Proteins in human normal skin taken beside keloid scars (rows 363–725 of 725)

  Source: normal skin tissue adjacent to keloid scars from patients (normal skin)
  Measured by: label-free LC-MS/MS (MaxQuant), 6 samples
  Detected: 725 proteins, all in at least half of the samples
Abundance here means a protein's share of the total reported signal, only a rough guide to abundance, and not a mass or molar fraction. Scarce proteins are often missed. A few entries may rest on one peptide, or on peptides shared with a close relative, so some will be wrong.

363. SEPTIN7: 72 ppm, seen in 5 of 6
364. RPS6: 72 ppm, seen in 5 of 6
365. VPS35: 72 ppm
366. CS: 71 ppm
367. ATP5PO: 71 ppm, seen in 4 of 6
368. ERH: 70 ppm, seen in 5 of 6
369. HK1: 69 ppm
370. PHGDH: 68 ppm
371. CNN1: 67 ppm, seen in 4 of 6
372. FBLN5: 67 ppm
373. ARHGDIA: 66 ppm
374. RPS12: 66 ppm
375. HNRNPA1: 65 ppm
376. HADHA: 65 ppm
377. EPHX1: 65 ppm, seen in 5 of 6
378. PSMA5: 64 ppm
379. ARPC2: 64 ppm
380. HMGB1/HMGB1P1: 64 ppm, seen in 4 of 6
381. IGKV4-1: 64 ppm
382. LMNB2: 63 ppm, seen in 5 of 6
383. KPNB1: 63 ppm
384. KRT9: 63 ppm, seen in 5 of 6
385. PNP: 63 ppm
386. LANCL1: 63 ppm, seen in 5 of 6
387. RNPEP: 63 ppm
388. PDCD6: 62 ppm, seen in 5 of 6
389. M0QYT0 RRM domain-containing protein: 62 ppm
390. DKFZp686K18196: 61 ppm, seen in 5 of 6
391. ECH1: 61 ppm
392. V-kappa-3: 61 ppm
393. EEF1D: 61 ppm, seen in 5 of 6
394. TPM2: 60 ppm
395. GNB1/GNB4/GNB2: 60 ppm
396. DMKN: 60 ppm
397. HADH: 60 ppm, seen in 5 of 6
398. CFD: 60 ppm
399. CAPZB: 59 ppm
400. HRG: 59 ppm
401. PCBP2: 59 ppm
402. APOD: 59 ppm
403. PRDX3: 58 ppm
404. SDHA: 58 ppm
405. LOX: 58 ppm
406. Q9UL88 Myosin-reactive immunoglobulin heavy chain variable region: 57 ppm
407. PRDX4: 57 ppm, seen in 5 of 6
408. TNXB: 57 ppm, seen in 5 of 6
409. COL6A6: 57 ppm, seen in 4 of 6
410. TPPP3: 57 ppm
411. GLO1: 56 ppm
412. CD81: 56 ppm, seen in 4 of 6
413. CLU: 56 ppm, seen in 5 of 6
414. CCT8: 56 ppm
415. EVPL: 56 ppm
416. ALDH7A1: 56 ppm
417. TUFM: 55 ppm
418. TNC: 55 ppm, seen in 3 of 6
419. EZR: 55 ppm
420. ATP5F1C: 54 ppm
421. OTUB1: 54 ppm, seen in 5 of 6
422. AMBP: 53 ppm
423. TMEM43: 53 ppm
424. IGKV2D-28/IGKV2-28: 53 ppm, seen in 5 of 6
425. PSMB1: 53 ppm, seen in 5 of 6
426. HNRNPAB: 52 ppm
427. DDX17: 51 ppm, seen in 5 of 6
428. MYL9: 51 ppm, seen in 5 of 6
429. ACAT2: 51 ppm
430. ARPC3: 51 ppm
431. ATP1A1: 51 ppm
432. SLC25A11: 51 ppm
433. GPNMB: 50 ppm, seen in 4 of 6
434. ACADVL: 50 ppm
435. ANK1: 50 ppm, seen in 4 of 6
436. GLRX: 50 ppm
437. A0A0U1RRF4: 50 ppm, seen in 4 of 6
438. BLMH: 49 ppm
439. CRYAB: 49 ppm
440. RAP1A/RAP1B/RAP1BL: 49 ppm, seen in 5 of 6
441. PGD: 49 ppm, seen in 5 of 6
442. HNRNPR: 49 ppm
443. GUK1: 48 ppm, seen in 5 of 6
444. DEFA3/DEFA1: 48 ppm
445. FKBP4: 48 ppm
446. GRHPR: 48 ppm, seen in 5 of 6
447. C4BPA: 47 ppm, seen in 5 of 6
448. CCT4: 47 ppm, seen in 5 of 6
449. PLIN3: 47 ppm
450. APOA4: 46 ppm, seen in 5 of 6
451. GFUS: 46 ppm
452. DKFZp686M08189: 46 ppm, seen in 5 of 6
453. CAVIN1: 46 ppm
454. COL5A1: 46 ppm, seen in 5 of 6
455. VCAN: 45 ppm, seen in 5 of 6
456. S100A16: 45 ppm
457. ATP1B3: 45 ppm, seen in 5 of 6
458. PKP3: 45 ppm
459. RPS3: 45 ppm
460. PRKDC: 45 ppm, seen in 5 of 6
461. CSTB: 45 ppm, seen in 4 of 6
462. RPL10L/RPL10: 45 ppm
463. BLVRA: 44 ppm, seen in 5 of 6
464. IGKV1-8: 44 ppm, seen in 3 of 6
465. PSMA2: 44 ppm, seen in 5 of 6
466. HNRNPL: 44 ppm
467. OMD: 43 ppm, seen in 4 of 6
468. EFEMP1: 43 ppm, seen in 3 of 6
469. APOE: 43 ppm, seen in 5 of 6
470. HNRNPA3: 43 ppm
471. SEC61A1: 42 ppm, seen in 5 of 6
472. COPG1: 42 ppm
473. POF1B: 42 ppm
474. RAB7A: 42 ppm
475. Q9UL83 Myosin-reactive immunoglobulin light chain variable region: 42 ppm, seen in 5 of 6
476. TGM3: 41 ppm
477. ANXA7: 41 ppm
478. HBA2: 41 ppm
479. KRT19: 41 ppm, seen in 4 of 6
480. RPS17: 41 ppm, seen in 5 of 6
481. A0A125QYY9 IBM-B2 heavy chain variable region: 40 ppm, seen in 5 of 6
482. RPS2: 40 ppm
483. AK1: 40 ppm
484. S100A14: 40 ppm
485. CPA3: 39 ppm, seen in 4 of 6
486. COPA: 39 ppm, seen in 5 of 6
487. PPA2: 39 ppm, seen in 4 of 6
488. PGM2: 39 ppm, seen in 3 of 6
489. NAPA: 39 ppm
490. DYNLL1/DYNLL2: 39 ppm, seen in 5 of 6
491. RPL12: 39 ppm, seen in 5 of 6
492. MATR3: 38 ppm, seen in 5 of 6
493. AFM: 38 ppm, seen in 5 of 6
494. TACSTD2: 38 ppm, seen in 4 of 6
495. MYO1C: 38 ppm, seen in 5 of 6
496. MYL12A/MYL12B: 38 ppm
497. C4A: 38 ppm, seen in 4 of 6
498. ADH5: 38 ppm, seen in 5 of 6
499. RAB14: 37 ppm, seen in 5 of 6
500. ITGB4: 37 ppm
501. ACOT1/ACOT2: 37 ppm, seen in 4 of 6
502. TPM1: 37 ppm
503. PSMD2: 37 ppm
504. ALDH1A1: 37 ppm
505. COMT: 37 ppm
506. KRT16: 36 ppm, seen in 3 of 6
507. CKB: 36 ppm, seen in 3 of 6
508. DECR1: 36 ppm, seen in 5 of 6
509. LMNB1: 36 ppm, seen in 5 of 6
510. LRP1: 35 ppm, seen in 4 of 6
511. RAC1/RAC3: 35 ppm, seen in 5 of 6
512. UQCRC1: 35 ppm
513. SRSF3: 35 ppm, seen in 5 of 6
514. COX5B: 35 ppm, seen in 5 of 6
515. PYGB: 35 ppm, seen in 4 of 6
516. RBP4: 35 ppm
517. DARS1: 35 ppm
518. MVP: 35 ppm
519. RPS19: 35 ppm
520. TUBB3: 35 ppm, seen in 5 of 6
521. DDX1: 35 ppm, seen in 5 of 6
522. IL18: 35 ppm
523. H2AZ2/H2AZ1: 35 ppm
524. SNU13: 35 ppm
525. CCT3: 34 ppm
526. ARCN1: 34 ppm, seen in 5 of 6
527. CKMT1A: 34 ppm, seen in 4 of 6
528. ILF3: 34 ppm
529. PDIA6: 34 ppm, seen in 4 of 6
530. ILF2: 34 ppm
531. ABHD14B: 34 ppm
532. PAICS: 34 ppm
533. RBM3: 34 ppm
534. MYH11: 34 ppm, seen in 5 of 6
535. DHX9: 33 ppm
536. FBL: 33 ppm
537. THY1: 32 ppm, seen in 5 of 6
538. HNRNPUL2: 32 ppm, seen in 3 of 6
539. PRPS1/PRPS1L1/PRPS2: 32 ppm, seen in 5 of 6
540. EIF3E: 32 ppm, seen in 5 of 6
541. WARS1: 31 ppm, seen in 4 of 6
542. AEBP1: 31 ppm, seen in 5 of 6
543. PDCD6IP: 31 ppm, seen in 5 of 6
544. COX6B1: 31 ppm
545. BASP1: 30 ppm, seen in 4 of 6
546. KRT8: 30 ppm, seen in 4 of 6
547. MTHFD1: 30 ppm, seen in 4 of 6
548. PIP: 30 ppm, seen in 4 of 6
549. HLA-A: 30 ppm, seen in 5 of 6
550. DLST: 30 ppm
551. IGLV3-25: 30 ppm, seen in 4 of 6
552. PSMA6: 29 ppm
553. RPS21: 29 ppm
554. EIF3L: 28 ppm, seen in 3 of 6
555. ACADM: 28 ppm, seen in 5 of 6
556. ACLY: 28 ppm, seen in 5 of 6
557. DKFZp686J1372: 28 ppm, seen in 5 of 6
558. CST6: 28 ppm, seen in 4 of 6
559. PFKL: 28 ppm, seen in 4 of 6
560. SPTA1: 28 ppm, seen in 4 of 6
561. PSME1: 27 ppm
562. DDX3Y/DDX3X: 27 ppm, seen in 5 of 6
563. SF3B3: 27 ppm
564. C9: 27 ppm, seen in 4 of 6
565. FUBP1: 27 ppm, seen in 4 of 6
566. VWF: 27 ppm, seen in 3 of 6
567. STOM: 27 ppm, seen in 3 of 6
568. SEC13: 26 ppm, seen in 4 of 6
569. DNM2: 26 ppm, seen in 4 of 6
570. DIAPH1: 26 ppm
571. TMT1A: 26 ppm, seen in 4 of 6
572. CAST: 25 ppm, seen in 5 of 6
573. MGST1: 25 ppm, seen in 3 of 6
574. CBR3: 25 ppm, seen in 5 of 6
575. RAB5C: 25 ppm, seen in 5 of 6
576. HEXB: 25 ppm, seen in 5 of 6
577. RAB10: 25 ppm, seen in 4 of 6
578. PSMB3: 24 ppm, seen in 3 of 6
579. CTNNA1: 24 ppm, seen in 4 of 6
580. HIBADH: 24 ppm
581. G6PD: 24 ppm, seen in 5 of 6
582. RPL4: 24 ppm
583. SNRPN: 23 ppm
584. ALDH3A2: 23 ppm, seen in 4 of 6
585. DBI: 23 ppm, seen in 4 of 6
586. GSPT2/GSPT1: 23 ppm, seen in 4 of 6
587. SCARB2: 23 ppm
588. FDPS: 23 ppm, seen in 4 of 6
589. MYO1D: 23 ppm, seen in 4 of 6
590. GOT1: 23 ppm, seen in 3 of 6
591. RARS1: 23 ppm
592. NID2: 23 ppm, seen in 3 of 6
593. NAPG: 23 ppm
594. ARG1: 22 ppm, seen in 5 of 6
595. RPL11: 22 ppm, seen in 4 of 6
596. PODN: 22 ppm, seen in 4 of 6
597. CTSB: 22 ppm, seen in 4 of 6
598. RPS18: 22 ppm, seen in 5 of 6
599. ARPC1B: 21 ppm, seen in 5 of 6
600. PSMD13: 21 ppm, seen in 4 of 6
601. GGT5: 21 ppm
602. PDHB: 20 ppm, seen in 4 of 6
603. RPL14: 20 ppm, seen in 4 of 6
604. NCL: 20 ppm, seen in 5 of 6
605. FKBP9: 20 ppm, seen in 4 of 6
606. FABP7: 20 ppm, seen in 4 of 6
607. GPD1: 20 ppm, seen in 4 of 6
608. GSS: 20 ppm, seen in 3 of 6
609. PCMT1: 20 ppm, seen in 4 of 6
610. ADD1: 19 ppm, seen in 3 of 6
611. CYP51A1: 19 ppm, seen in 3 of 6
612. XPO1: 19 ppm, seen in 4 of 6
613. NAGK: 19 ppm, seen in 4 of 6
614. ACO1: 19 ppm
615. CTHRC1: 19 ppm, seen in 3 of 6
616. ACSL1: 19 ppm, seen in 5 of 6
617. CANX: 19 ppm, seen in 3 of 6
618. QARS1: 19 ppm
619. DHCR24: 18 ppm, seen in 4 of 6
620. SEPTIN9: 18 ppm, seen in 4 of 6
621. GLTP: 18 ppm, seen in 4 of 6
622. TMEM33: 18 ppm, seen in 5 of 6
623. SEPTIN11: 18 ppm, seen in 3 of 6
624. CYB5A: 17 ppm
625. RPS3A: 17 ppm, seen in 4 of 6
626. RPL10A: 17 ppm, seen in 4 of 6
627. IDE: 17 ppm, seen in 4 of 6
628. C0IMJ3 Periostin: 17 ppm, seen in 3 of 6
629. TXNDC17: 17 ppm, seen in 4 of 6
630. EIF3B: 17 ppm, seen in 5 of 6
631. HDGF: 17 ppm, seen in 4 of 6
632. DCTN1: 17 ppm, seen in 5 of 6
633. CDC42: 17 ppm, seen in 3 of 6
634. HSPA2: 17 ppm, seen in 3 of 6
635. PDLIM1: 16 ppm, seen in 4 of 6
636. SNRPD3: 16 ppm, seen in 5 of 6
637. CCT6A/CCT6B: 16 ppm, seen in 4 of 6
638. PSMA7/PSMA8: 16 ppm, seen in 4 of 6
639. ACP3: 16 ppm, seen in 4 of 6
640. IGHV3-33/IGHV3-66: 16 ppm, seen in 3 of 6
641. NDRG2: 16 ppm, seen in 4 of 6
642. TOMM70: 16 ppm, seen in 5 of 6
643. RO60: 16 ppm, seen in 5 of 6
644. YARS1: 16 ppm, seen in 5 of 6
645. APMAP: 16 ppm, seen in 4 of 6
646. GLG1: 16 ppm, seen in 3 of 6
647. LGALS3BP: 16 ppm, seen in 3 of 6
648. SERPINF2: 16 ppm, seen in 3 of 6
649. S100A2: 16 ppm, seen in 4 of 6
650. MYH14: 16 ppm, seen in 4 of 6
651. PRKCSH: 15 ppm, seen in 3 of 6
652. ATP5PB: 15 ppm, seen in 4 of 6
653. KHSRP: 15 ppm, seen in 4 of 6
654. COPB1: 15 ppm, seen in 3 of 6
655. CTNND1: 15 ppm, seen in 3 of 6
656. NEDD8: 15 ppm, seen in 5 of 6
657. EML2: 14 ppm, seen in 3 of 6
658. HSD17B10: 14 ppm, seen in 3 of 6
659. GGCT: 14 ppm, seen in 4 of 6
660. PSMA3: 14 ppm, seen in 4 of 6
661. PPP1CB: 13 ppm, seen in 4 of 6
662. IPO7: 13 ppm, seen in 3 of 6
663. RPL27A: 13 ppm, seen in 3 of 6
664. PERP: 13 ppm, seen in 4 of 6
665. RPS10: 13 ppm, seen in 4 of 6
666. CD109: 13 ppm, seen in 4 of 6
667. RPS4Y1/RPS4Y2: 13 ppm, seen in 4 of 6
668. SERPINB3: 12 ppm, seen in 3 of 6
669. TUBA1C: 12 ppm, seen in 4 of 6
670. C6: 12 ppm, seen in 4 of 6
671. PSMD14: 12 ppm, seen in 3 of 6
672. ATP6V1A: 12 ppm, seen in 3 of 6
673. MACROH2A1: 12 ppm, seen in 3 of 6
674. AOC3: 12 ppm, seen in 3 of 6
675. PSMD1: 12 ppm, seen in 3 of 6
676. GLOD4: 12 ppm, seen in 3 of 6
677. DDX19A: 11 ppm, seen in 3 of 6
678. TMX1: 11 ppm, seen in 3 of 6
679. AP2S1: 11 ppm, seen in 5 of 6
680. RPL26L1/RPL26: 11 ppm, seen in 3 of 6
681. C11orf54: 11 ppm, seen in 3 of 6
682. EPHX2: 11 ppm, seen in 3 of 6
683. AKAP12: 11 ppm, seen in 3 of 6
684. FABP4: 10 ppm, seen in 4 of 6
685. MYH10: 10 ppm, seen in 3 of 6
686. SEC23A: 10 ppm, seen in 3 of 6
687. PALLD: 10 ppm, seen in 3 of 6
688. CD55: 10 ppm, seen in 4 of 6
689. PAFAH1B3: 9.6 ppm, seen in 3 of 6
690. HP1BP3: 9.4 ppm, seen in 3 of 6
691. RPS20: 9.2 ppm, seen in 3 of 6
692. FH: 8.8 ppm, seen in 4 of 6
693. EEF1B2: 8.7 ppm, seen in 3 of 6
694. S100B: 8.6 ppm, seen in 4 of 6
695. LAMA4: 8.5 ppm, seen in 4 of 6
696. HSPA4: 8.4 ppm, seen in 3 of 6
697. ECM1: 7.9 ppm, seen in 3 of 6
698. CYFIP1: 7.5 ppm, seen in 3 of 6
699. DBNL: 7.5 ppm, seen in 3 of 6
700. UBE2N/UBE2NL: 7.1 ppm, seen in 3 of 6
701. PREP: 7 ppm, seen in 3 of 6
702. SUCLG1: 6.8 ppm, seen in 3 of 6
703. IGHV3-49: 6.7 ppm, seen in 3 of 6
704. GOLT1B: 6.5 ppm, seen in 3 of 6
705. TNPO1: 6 ppm, seen in 3 of 6
706. DDT/DDTL: 6 ppm, seen in 3 of 6
707. SUCLG2: 5.9 ppm, seen in 3 of 6
708. PGRMC1: 5.8 ppm, seen in 3 of 6
709. ALCAM: 5.6 ppm, seen in 3 of 6
710. FADS2: 5.6 ppm, seen in 4 of 6
711. APCS: 5.4 ppm, seen in 3 of 6
712. LAMC1: 5.4 ppm, seen in 3 of 6
713. SERPINB6: 5.4 ppm, seen in 3 of 6
714. B4DI68 17-beta-hydroxysteroid dehydrogenase 4: 5.3 ppm, seen in 3 of 6
715. PSMD11: 5.3 ppm, seen in 3 of 6
716. ERP44: 5.3 ppm, seen in 3 of 6
717. ECM2: 5.2 ppm, seen in 3 of 6
718. USO1: 5.1 ppm, seen in 3 of 6
719. IDH3A: 4.9 ppm, seen in 3 of 6
720. RCC2: 4.8 ppm, seen in 3 of 6
721. EMILIN1: 4.7 ppm, seen in 3 of 6
722. Q9BUM6 COL6A2 protein: 4.3 ppm, seen in 3 of 6
723. RAB2A/RAB2B: 4.3 ppm, seen in 3 of 6
724. PSAT1: 4.3 ppm, seen in 3 of 6
725. POSTN: 4.3 ppm, seen in 3 of 6